# OsJ_14665 (Calnexin) in Oryza sativa [A3ATH4]

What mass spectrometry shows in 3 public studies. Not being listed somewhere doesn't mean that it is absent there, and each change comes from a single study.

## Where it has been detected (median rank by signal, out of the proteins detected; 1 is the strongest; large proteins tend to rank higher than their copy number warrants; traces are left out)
- seed: #220 of 6000 (1 study)
- cultured cells: #720 of 1900 (1 study)

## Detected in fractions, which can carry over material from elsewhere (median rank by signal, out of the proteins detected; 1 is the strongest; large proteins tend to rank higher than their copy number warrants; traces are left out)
- mature grain, starch granules: #170 of 1200 (1 study)

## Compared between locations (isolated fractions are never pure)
- seed vs leaf [Oryza sativa]: 2.7× higher (n=3)